Drosophila melanogaster bdg – Sodium-dependent transporter bedraggled

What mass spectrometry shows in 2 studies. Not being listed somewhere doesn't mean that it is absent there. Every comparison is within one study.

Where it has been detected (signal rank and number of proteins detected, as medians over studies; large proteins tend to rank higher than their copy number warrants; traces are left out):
• S2R+ cells; rank 2700 of 4300 (1 study)

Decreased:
• Drosophila S2R+ cells; Fl(2)d knockdown vs lacZ control knockdown: 1.5-fold (n=4)
• wing imaginal discs of third-instar larvae of Drosophila melanogaster; RpS3 heterozygous mutant vs wild type: 2.8-fold (n=3)